# Signal transducer and activator of transcription 1 (sta-1) in Caenorhabditis elegans

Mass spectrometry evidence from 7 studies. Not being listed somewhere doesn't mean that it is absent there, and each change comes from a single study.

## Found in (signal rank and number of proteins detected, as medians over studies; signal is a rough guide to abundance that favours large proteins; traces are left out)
- dauer larva: no. 1600 of 3100 (1 study)
- young adult: no. 2800 of 5200 (2 studies, 2100 to 3500)
- whole animal: no. 3200 of 6000 (1 study)

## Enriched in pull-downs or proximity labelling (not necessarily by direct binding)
- streptavidin pull-downs from L4-stage Caenorhabditis elegans worms grown on OP50 with biotin at 25 C; MSTR-1::TurboID pull-down vs wild-type N2 (no TurboID): quantified only in MSTR-1 TurboID (n=3)
- streptavidin pull-downs of biotinylated proteins from whole Caenorhabditis elegans animals; DAF-16::TurboID pull-down vs control line pull-down, wild-type background: 890-fold (n=3)
- streptavidin pull-downs of biotinylated proteins from whole Caenorhabditis elegans animals; DAF-16::TurboID pull-down in daf-2(e1370) vs control line pull-down: 570-fold (n=3)
- TurboID proximity-labelling pull-downs from adult Caenorhabditis elegans; TurboID::NPP-14 pull-down vs TurboID::PIE-1 3'UTR control: 15-fold (n=3)